**U6 snRNA-associated Sm-like protein LSm1 (LSM1) in Oryza sativa**

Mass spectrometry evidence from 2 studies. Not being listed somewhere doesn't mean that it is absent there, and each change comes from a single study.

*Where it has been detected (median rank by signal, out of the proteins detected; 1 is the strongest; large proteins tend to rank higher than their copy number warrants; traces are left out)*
* seed — rank 2700 of 6000 (1 study)
* leaf — rank 4700 of 7500 (1 study)

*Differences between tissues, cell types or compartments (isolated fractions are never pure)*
* seed vs leaf [Oryza sativa]: quantified only in seed (n=3)